Title: PAH1 Phosphatidate phosphatase PAH1 in Arabidopsis thaliana [Q9SF47]

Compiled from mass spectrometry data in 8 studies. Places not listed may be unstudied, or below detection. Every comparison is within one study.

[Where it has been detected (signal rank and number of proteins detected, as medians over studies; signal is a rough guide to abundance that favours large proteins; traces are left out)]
seed — rank 2900 of 7800 (1 study)
root — rank 3200 of 7100 (2 studies, 3100 to 3300)
seedling — rank 3200 of 6000 (4 studies, 1100 to 3600)
whole plant — rank 5300 of 10000 (1 study)